Protein changes in a fleQ deletion mutant of Pseudomonas syringae pv. tomato DC3000 compared with wild type

FleQ is the transcriptional activator at the top of the flagellar gene hierarchy in pseudomonads, and cells lacking it cannot build a flagellum and are non-motile. A fleQ deletion strain of Pseudomonas syringae pv. tomato DC3000 was compared with wild type, both grown in KB medium.

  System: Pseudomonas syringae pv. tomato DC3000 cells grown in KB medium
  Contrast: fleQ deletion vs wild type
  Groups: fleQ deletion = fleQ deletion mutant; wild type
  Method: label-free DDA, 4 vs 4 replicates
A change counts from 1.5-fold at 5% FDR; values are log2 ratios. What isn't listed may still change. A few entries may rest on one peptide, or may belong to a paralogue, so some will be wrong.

Of 2453 proteins tested, 86 were higher and 159 lower in “fleQ deletion” than in “wild type”.

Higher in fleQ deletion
  PSPTO_2160, Efflux transporter, RND family, MFP subunit  +2.8, 4/4 agree
  PSPTO_2138, ABC transporter, periplasmic substrate-binding protein, putative  +2.5, 4/4 agree
  PSPTO_2830  +2.0, 4/4 agree
  PSPTO_2154, Sulfatase-modifying factor enzyme-like domain-containing protein  +2.0, 4/4 agree
  PSPTO_1453  +2.0, 4/4 agree
  PSPTO_1031  +2.0, 4/4 agree
  PSPTO_0892, Autotransporter, putative  +1.8, 4/4 agree
  PSPTO_1284, TonB-dependent outer membrane heme receptor  +1.7, 4/4 agree
  PSPTO_2270, ErfK/YbiS/YcfS/YnhG family protein  +1.7, 4/4 agree
  PSPTO_4997, Serine/threonine protein kinase  +1.5, 3/3 agree
  PSPTO_2593, Multidrug resistance protein, AcrA/AcrE family  +1.5, 4/4 agree
  PSPTO_0393, Lysozyme inhibitor LprI-like N-terminal domain-containing protein  +1.4, 4/4 agree
  PSPTO_3739, ABC transporter, ATP-binding protein  +1.4, 4/4 agree
  PSPTO_2489, Lipoprotein  +1.4, 4/4 agree
  PSPTO_1304, DUF2383 domain-containing protein  +1.4, 4/4 agree
  PSPTO_2310  +1.3, 4/4 agree
  PSPTO_1847, Transcriptional repressor, putative  +1.3, 4/4 agree
  PSPTO_2155, Aminotransferase, class V  +1.3, 4/4 agree
  PSPTO_0114, cyclic-guanylate-specific phosphodiesterase  +1.3, 3/3 agree
  PSPTO_5279  +1.2, 4/4 agree
  PSPTO_2599  +1.2, 4/4 agree
  PSPTO_5457  +1.2, 2/2 agree
  pvdQ, Acyl-homoserine lactone acylase PvdQ  +1.2, 4/4 agree
  PSPTO_2345, Transporter, putative  +1.2, 4/4 agree
  PSPTO_2158, Outer membrane efflux protein  +1.2, 4/4 agree
  PSPTO_2142, Periplasmic protein  +1.1, 4/4 agree
  PSPTO_3807, Lipoprotein, putative  +1.1, 4/4 agree
  PSPTO_4232, TctC protein, putative  +1.1, 4/4 agree
  PSPTO_1451, Glycosyl hydrolase-like 10 domain-containing protein  +1.1, 4/4 agree
  PSPTO_0895, Lipoprotein  +1.1, 4/4 agree
  PSPTO_0314, Iron ABC transporter, periplasmic iron-binding protein  +1.1, 4/4 agree
  PSPTO_4822  +1.0, 4/4 agree
  PSPTO_B0071, Surface exclusion protein, putative  +1.0, 4/4 agree
  PSPTO_4163, Uncharacterized protein  +0.9, 4/4 agree
  PSPTO_1206, Metal-pseudopaline receptor CntO  +0.9, 4/4 agree
  PSPTO_0425, Peptidase M16 C-terminal domain-containing protein  +0.9, 4/4 agree
  PSPTO_2137, MbtH-like protein  +0.9, 4/4 agree
  PSPTO_2147, Pyoverdine sidechain peptide synthetase I, epsilon-Lys module  +0.9, 4/4 agree
  stbC, Plasmid stability protein StbC  +0.9, 4/4 agree
  PSPTO_2156, Renal dipeptidase family protein  +0.9, 4/4 agree
  PSPTO_0949, DUF1631 domain-containing protein  +0.9, 4/4 agree
  PSPTO_2148, Pyoverdine sidechain peptide synthetase II, D-Asp-L-Thr component  +0.9, 4/4 agree
  rnhA, Ribonuclease HI  +0.9, 4/4 agree
  PSPTO_1577, Uncharacterized protein  +0.9, 4/4 agree
  PSPTO_1038, Uncharacterized protein  +0.8, 4/4 agree
  PSPTO_2149, Pyoverdine sidechain peptide synthetase III, L-Thr-L-Ser component  +0.8, 4/4 agree
  PSPTO_5311, Transcriptional regulator, TetR family  +0.8, 3/3 agree
  PSPTO_1491, Tellurite resistance TerB family protein  +0.8, 4/4 agree
  PSPTO_2135  +0.8, 4/4 agree
  lolA, Outer-membrane lipoprotein carrier protein  +0.7, 4/4 agree
  PSPTO_3544, DUF4432 family protein  +0.7, 4/4 agree
  PSPTO_2150, Pyoverdine sidechain peptide synthetase IV, D-Asp-L-Ser component  +0.7, 4/4 agree
  PSPTO_4461  +0.7, 4/4 agree
  PSPTO_2375, Lipoprotein, putative  +0.7, 4/4 agree
  PSPTO_1030  +0.7, 4/4 agree
  PSPTO_2141, High-affinity zinc uptake system protein ZnuA  +0.7, 4/4 agree
  coq7, 3-demethoxyubiquinol 3-hydroxylase  +0.7, 4/4 agree
  PSPTO_5015, Lyase, putative  +0.7, 4/4 agree
  PSPTO_3958, Putative beta-barrel assembly-enhancing protease  +0.7, 4/4 agree
  PSPTO_0894, Lipoprotein, putative  +0.7, 4/4 agree
  algA, Alginate biosynthesis protein AlgA  +0.7, 4/4 agree
  PSPTO_3844, UPF0434 protein PSPTO_3844  +0.7, 4/4 agree
  PSPTO_1134, Amino acid ABC transporter, periplasmic amino acid-binding protein  +0.7, 4/4 agree
  PSPTO_1518, DUF4197 domain-containing protein  +0.7, 4/4 agree
  PSPTO_4529, Uncharacterized protein  +0.7, 4/4 agree
  PSPTO_5579, Transcriptional regulator, MerR family  +0.7, 4/4 agree
  capB, Cold shock protein CapB  +0.6, 4/4 agree
  stbB, Plasmid stability protein StbB  +0.6, 4/4 agree
  PSPTO_2609, Copper chaperone PCu(A)C  +0.6, 4/4 agree
  PSPTO_4290  +0.6, 4/4 agree
  PSPTO_4509  +0.6, 4/4 agree
  PSPTO_1340, carbonic anhydrase  +0.6, 4/4 agree

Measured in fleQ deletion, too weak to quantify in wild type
  PSPTOA0008  4/4 replicates
  PSPTOA0027  4/4 replicates
  PSPTOA0009  4/4 replicates
  PSPTOA0065  4/4 replicates
  PSPTOA0035  4/4 replicates
  PSPTOA0014  4/4 replicates
  PSPTO_3707, Dermonecrotic toxin N-terminal domain-containing protein  4/4 replicates
  PSPTOA0039  4/4 replicates
  PSPTOA0015  4/4 replicates
  PSPTO_1028, Cyclic di-GMP-binding protein  4/4 replicates
  PSPTOA0031  4/4 replicates
  PSPTO_1026  4/4 replicates
  PSPTOA0058  4/4 replicates
  PSPTOA0036  4/4 replicates

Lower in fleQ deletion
  PSPTO_1970  -4.8, 4/4 agree
  PSPTO_1913, Carrier domain-containing protein  -4.3, 2/2 agree
  PSPTO_3098, Methyl-accepting chemotaxis protein  -4.2, 3/3 agree
  PSPTO_1978  -3.7, 4/4 agree
  PSPTO_2616, Methyl-accepting chemotaxis protein  -3.2, 4/4 agree
  PSPTO_1988  -3.1, 4/4 agree
  PSPTO_1951  -3.1, 4/4 agree
  PSPTO_2511, Methyl-accepting chemotaxis protein  -2.9, 2/2 agree
  PSPTO_5482, Response regulator  -2.8, 3/3 agree
  PSPTO_1334, Methyl-accepting chemotaxis protein  -2.8, 4/4 agree
  PSPTO_0154, DUF1161 domain-containing protein  -2.6, 4/4 agree
  PSPTO_3532, Exopolysaccharide biosythesis protein PslE  -2.5, 3/3 agree
  PSPTO_1947, Glycosyl transferase, group 2 family protein  -2.5, 4/4 agree
  cheB1, Protein-glutamate methylesterase/protein-glutamine glutaminase 1  -2.5, 4/4 agree
  PSPTO_0117, Methyl-accepting chemotaxis protein  -2.4, 4/4 agree
  PSPTO_1982  -2.4, 4/4 agree
  PSPTO_1979  -2.4, 4/4 agree
  PSPTO_1493, Methyl-accepting chemotaxis protein  -2.4, 2/2 agree
  PSPTO_1953, Flagellar protein FliT  -2.4, 4/4 agree
  PSPTO_3530, Alginate biosynthesis protein AlgA  -2.2, 4/4 agree
  PSPTO_1980  -2.2, 4/4 agree
  PSPTO_5132  -2.1, 2/2 agree
  PSPTO_0043, Cytidine/deoxycytidylate deaminase family protein  -2.1, 4/4 agree
  PSPTO_2872, HopL1 protein  -2.0, 4/4 agree
  PSPTO_2254, Methyl-accepting chemotaxis protein  -1.9, 4/4 agree
  PSPTO_1648  -1.9, 4/4 agree
  PSPTO_0783  -1.8, 4/4 agree
  PSPTO_2870, Virulence factor  -1.8, 4/4 agree
  PSPTO_0340, Endonuclease/exonuclease/phosphatase family protein  -1.7, 3/3 agree
  PSPTO_0782  -1.7, 4/4 agree
  PSPTO_1981  -1.6, 4/4 agree
  PSPTO_3616, Peptidase C14 caspase domain-containing protein  -1.6, 4/4 agree
  PSPTO_2873, Uncharacterized protein  -1.6, 4/4 agree
  PSPTO_2059, Circularly permuted ATP-grasp type 2 domain-containing protein  -1.5, 4/4 agree
  PSPTO_4903, Osmotically-inducible lipoprotein OsmE, putative  -1.5, 4/4 agree
  PSPTO_2871, Virulence factor SrfB  -1.5, 4/4 agree
  PSPTO_3536, Glycosyl transferase, group 1 family protein PslI  -1.5, 4/4 agree
  PSPTO_2171, Sensory box/GGDEF domain/EAL domain protein  -1.4, 2/2 agree
  PSPTO_0912, Methyl-accepting chemotaxis protein  -1.4, 4/4 agree
  PSPTO_0855, ParA family protein  -1.4, 4/4 agree
  PSPTO_1925, Negative regulator of flagellin synthesis  -1.3, 4/4 agree
  PSPTO_5230, Flagellar protein FliL  -1.3, 4/4 agree
  PSPTO_5569, Methyl-accepting chemotaxis protein  -1.3, 4/4 agree
  PSPTO_2667, Spermidine/putrescine ABC transporter, periplasmic spermidine/putrescine-binding protein, putative  -1.3, 4/4 agree
  PSPTO_1622, Glycine betaine-binding protein, putative  -1.3, 3/3 agree
  PSPTO_4325, Uncharacterized protein  -1.3, 4/4 agree
  PSPTO_3069, Transcriptional regulator, TetR family  -1.3, 4/4 agree
  PSPTO_1117, DUF1365 domain-containing protein  -1.3, 2/2 agree
  PSPTO_3296, Transporter, putative  -1.3, 3/3 agree
  PSPTO_3569, DUF1652 domain-containing protein  -1.3, 4/4 agree
  hrcQb, Type III secretion protein HrcQb  -1.3, 4/4 agree
  PSPTO_3480, Methyl-accepting chemotaxis protein  -1.2, 4/4 agree
  PSPTO_2973  -1.2, 4/4 agree
  PSPTO_2441, Methyl-accepting chemotaxis protein  -1.1, 4/4 agree
  PSPTO_3226, Knr4/Smi1-like domain-containing protein  -1.1, 4/4 agree
  PSPTO_2877, Sulfatase-modifying factor enzyme-like domain-containing protein  -1.1, 4/4 agree
  PSPTO_1323, Chemotaxis protein CheV, putative  -1.1, 4/4 agree
  PSPTO_4848, Response regulator  -1.1, 4/4 agree
  PSPTO_2972, Nitronate monooxygenase  -1.1, 4/4 agree
  PSPTO_4967, Uncharacterized protein  -1.1, 3/3 agree
  PSPTO_3538, Bacterial transferase, hexapeptide repeat protein  -1.0, 3/3 agree
  PSPTO_4849, Flp family type IVb pilin  -1.0, 4/4 agree
  PSPTO_3925, Gas vesicle protein, putative  -1.0, 4/4 agree
  PSPTO_5128  -1.0, 4/4 agree
  PSPTO_2060, DUF403 domain-containing protein  -1.0, 4/4 agree
  PSPTO_4683  -1.0, 4/4 agree
  PSPTO_3700, Oxidoreductase, aldo/keto reductase family  -1.0, 4/4 agree
  PSPTO_2260, DUF917 family protein  -1.0, 3/3 agree
  PSPTO_4852, Pilus assembly protein TadZ N-terminal domain-containing protein  -1.0, 4/4 agree
  PSPTO_4999, Lipopolysaccharide core biosynthesis protein, putative  -1.0, 3/3 agree
  PSPTO_5407, Oxidoreductase, molybdopterin-binding protein  -0.9, 4/4 agree
  PSPTO_1197, YebG family protein  -0.9, 4/4 agree
  PSPTO_2061, Transglutaminase-like domain protein  -0.9, 4/4 agree
  PSPTO_4136, Amino acid ABC transporter, periplasmic amino acid-binding protein  -0.9, 4/4 agree
  PSPTO_3878, ABC transporter, periplasmic substrate-binding protein  -0.9, 4/4 agree
  PSPTO_5014, Response regulator/sensory box/GGDEF domain/EAL domain protein  -0.9, 4/4 agree
  PSPTO_3282, Lipoprotein, putative  -0.9, 4/4 agree
  PSPTO_3126, Malto-oligosyltrehalose trehalohydrolase  -0.9, 4/4 agree
  PSPTO_3270, MarB protein  -0.8, 4/4 agree
  PSPTO_3176, Neutral metalloproteinase  -0.8, 4/4 agree
  PSPTO_5216, Lipoprotein, NLPA family  -0.8, 4/4 agree
  PSPTO_2849, Cytochrome c family protein  -0.8, 4/4 agree
  mscL, Large-conductance mechanosensitive channel  -0.8, 4/4 agree
  PSPTO_1910, SH3b domain-containing protein  -0.8, 4/4 agree
  PSPTO_3857, Acyl-coenzyme A dehydrogenase  -0.8, 4/4 agree
  PSPTO_2216, 4-hydroxybenzoyl-CoA thioesterase domain protein  -0.8, 4/4 agree
  PSPTO_2117, Response regulator  -0.8, 4/4 agree
  PSPTO_2331, Deoxyguanosinetriphosphate triphosphohydrolase, putative  -0.8, 4/4 agree
  PSPTO_4772, DUF4062 domain-containing protein  -0.8, 4/4 agree
  PSPTO_1005  -0.7, 4/4 agree
  PSPTO_2394, Radical SAM domain protein  -0.7, 4/4 agree
  PSPTO_1640, Polyphosphate:AMP phosphotransferase  -0.7, 3/3 agree
  PSPTO_1923, Pilus assembly protein PilZ  -0.7, 4/4 agree
  PSPTO_1605, histidine kinase  -0.7, 3/3 agree
  PSPTO_3291, Methyl-accepting chemotaxis protein  -0.7, 4/4 agree
  PSPTO_4363  -0.7, 4/4 agree
  PSPTO_3035  -0.7, 4/4 agree
  PSPTO_0725, Acetyltransferase, GNAT family  -0.7, 4/4 agree
  PSPTO_2769, Lipoprotein, putative  -0.7, 4/4 agree
  PSPTO_4631, cyclic-guanylate-specific phosphodiesterase  -0.7, 3/3 agree
  PSPTO_2032, Glutathione S-transferase family protein  -0.7, 4/4 agree
  PSPTO_3079, NAD(P)-binding domain-containing protein  -0.7, 4/4 agree
  PSPTO_3705, 3-hydroxyisobutyryl-CoA hydrolase  -0.7, 4/4 agree
  PSPTO_3457, Short-chain fatty acid transporter  -0.7, 4/4 agree
  PSPTO_2751, Transcriptional regulator, LysR family  -0.7, 4/4 agree
  PSPTO_5165  -0.7, 4/4 agree
  PSPTO_0420, Rhodanese-like domain protein  -0.7, 4/4 agree
  PSPTO_4974, Lipoprotein, putative  -0.7, 4/4 agree
  PSPTO_5074, Tryptophan 2-monooxygenase  -0.7, 4/4 agree
  PSPTO_3860  -0.7, 4/4 agree
  PSPTO_1921, Glutamine synthetase  -0.6, 4/4 agree
  PSPTO_4563  -0.6, 4/4 agree
  maeA, NAD-dependent malic enzyme  -0.6, 4/4 agree
  PSPTO_3660, Xanthine dehydrogenase, N-terminal subunit  -0.6, 4/4 agree
  PSPTO_0107, Acetyl-CoA hydrolase/transferase C-terminal domain-containing protein  -0.6, 4/4 agree
  PSPTO_1261, SnoaL-like domain-containing protein  -0.6, 4/4 agree
  PSPTO_3883, Histidinol-phosphatase  -0.6, 4/4 agree
  PSPTO_1620, VacJ family lipoprotein  -0.6, 4/4 agree
  PSPTO_3602, Rhs family protein  -0.6, 4/4 agree
  PSPTO_0734, MaoC-like domain protein  -0.6, 4/4 agree

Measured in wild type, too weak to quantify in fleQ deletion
  PSPTO_1949  4/4 replicates
  PSPTO_1059, Methyl-accepting chemotaxis protein  4/4 replicates
  PSPTO_1954  4/4 replicates
  PSPTO_3524, Chemotaxis protein CheV, putative  4/4 replicates
  PSPTO_0883  4/4 replicates
  PSPTO_3577, Methyl-accepting chemotaxis protein  4/4 replicates
  PSPTO_1959  4/4 replicates
  PSPTO_1969  4/4 replicates
  PSPTO_1008, Methyl-accepting chemotaxis protein  4/4 replicates
  PSPTO_1960, Flagellar assembly protein FliH  4/4 replicates
  PSPTO_2014  4/4 replicates
  PSPTO_3237, Methyl-accepting chemotaxis protein  4/4 replicates
  PSPTO_1914, Oxidoreductase, short chain dehydrogenase/reductase family  4/4 replicates
  PSPTO_2041, Uncharacterized protein  4/4 replicates
  PSPTO_1920, Aminotransferase, DegT/DnrJ/EryC1/StrS family  4/4 replicates
  PSPTO_1956  4/4 replicates
  PSPTO_1966  4/4 replicates
  PSPTO_0297, Uncharacterized protein  4/4 replicates
  PSPTO_1950, Flagellin FlaG, putative  4/4 replicates
  PSPTO_1946, Glycosyl transferase, group 2 family protein  4/4 replicates
  PSPTO_1958  4/4 replicates
  PSPTO_1977  4/4 replicates
  PSPTO_1919, SAM-dependent methyltransferase  4/4 replicates
  PSPTO_5352, Methyl-accepting chemotaxis protein  4/4 replicates
  PSPTO_3230, Hemolysin activator protein, HlyB family  4/4 replicates
  PSPTO_1971  4/4 replicates
  PSPTO_0916, Methyl-accepting chemotaxis protein, putative  4/4 replicates
  PSPTO_1066, Methyl-accepting chemotaxis protein  4/4 replicates
  PSPTO_B0042, FAD dependent oxidoreductase domain-containing protein  4/4 replicates
  PSPTO_2291, Putative phosphoenolpyruvate synthase regulatory protein  4/4 replicates
  PSPTO_1972  4/4 replicates
  PSPTO_2876, ABC transporter, permease protein, putative  4/4 replicates
  PSPTO_0911  4/4 replicates
  PSPTO_3534, Glycosyl hydrolase, family 5 PslG  4/4 replicates
  PSPTO_2997, Methyl-accepting chemotaxis protein  4/4 replicates
  PSPTO_3699, Methyl-accepting chemotaxis protein  4/4 replicates
  PSPTO_4936, Methyl-accepting chemotaxis protein  4/4 replicates
  flgI, Flagellar P-ring protein  4/4 replicates
  PSPTO_1803, histidine kinase  4/4 replicates

Flagellin (PSPTO_1949), the flagellar proteins FliH, FliT and FliL, CheV, CheB1 and many methyl-accepting chemotaxis receptors are reduced or not detected in the mutant, consistent with loss of the FleQ regulon. A group of proteins encoded on the native plasmid pDC3000A was detected only in the mutant. This may reflect different plasmid content of the two stocks rather than regulation by FleQ.